== Neurospora crassa Pre-mRNA splicing helicase (NCU02685) [Q7SH44] ==

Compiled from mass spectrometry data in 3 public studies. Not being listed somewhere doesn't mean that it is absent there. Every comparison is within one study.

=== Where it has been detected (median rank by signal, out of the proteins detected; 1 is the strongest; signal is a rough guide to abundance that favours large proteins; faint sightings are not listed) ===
conidia; rank 200 of 3600 (1 study)
mycelium; rank 400 of 3600 (1 study)
cultured cells; rank 1100 of 3200 (2 studies, 640 to 1500)